Dmel\CG3420 RE40412p in Drosophila melanogaster

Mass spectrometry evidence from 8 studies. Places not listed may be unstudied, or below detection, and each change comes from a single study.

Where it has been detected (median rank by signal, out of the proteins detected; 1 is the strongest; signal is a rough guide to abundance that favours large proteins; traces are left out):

head; #1500 of 5100 (2 studies, 1000 to 2100)
larva; #1900 of 5000 (1 study)
embryo; #1100 of 1600 (1 study)
flight muscle; #1400 of 2200 (1 study)
prepupa; #3600 of 6900 (1 study)

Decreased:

P. entomophila infection (16 h) vs uninfected, in dissected guts of adult female Drosophila melanogaster: 1.6× (n=5)
salm knockdown vs wild type, in indirect flight muscles of adult Drosophila melanogaster: 1.5× (n=2)

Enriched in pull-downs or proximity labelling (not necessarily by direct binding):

GFP-Muskelin pull-down vs non-transgenic control pull-down, in anti-GFP pull-downs from 0-2 hour old Drosophila melanogaster embryos: quantified only in GFP-Muskelin (n=2)

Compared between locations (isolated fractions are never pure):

jump muscle vs flight muscle, in Drosophila melanogaster: 3.9× lower (n=2)